Title: Cpne8, Copine 8, Rattus norvegicus

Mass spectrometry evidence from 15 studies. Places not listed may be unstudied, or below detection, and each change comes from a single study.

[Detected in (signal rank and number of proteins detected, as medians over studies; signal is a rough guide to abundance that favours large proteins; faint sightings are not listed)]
  heart; #2400 of 6400 (3 studies, 1600 to 4500)
  astrocytes; #1900 of 3700 (1 study)
  atrial cardiomyocytes; #2300 of 4400 (1 study)
  hippocampus; #2900 of 6800 (4 studies, 2100 to 3500)
  cardiomyocytes; #2600 of 5500 (1 study)
  neurointermediate lobe of pituitary; #3500 of 7800 (1 study)
  frontal cortex; #3500 of 6700 (1 study)
  glomerulus; #3800 of 6200 (1 study)

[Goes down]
  angiotumoroids of primary rat breast tumor cells co-cultured with adipose-derived microvascular fragments in low-attachment culture vs spheroids of rat adipose-derived microvascular fragments grown in low-attachment culture; angiotumoroid (tumor cells plus microvascular fragments) vs microvascular fragment spheroid: 1.9x (n=4)

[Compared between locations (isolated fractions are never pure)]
  Rattus norvegicus brain; synaptic vesicle fraction vs synaptosome fraction: 2.2x higher (n=3)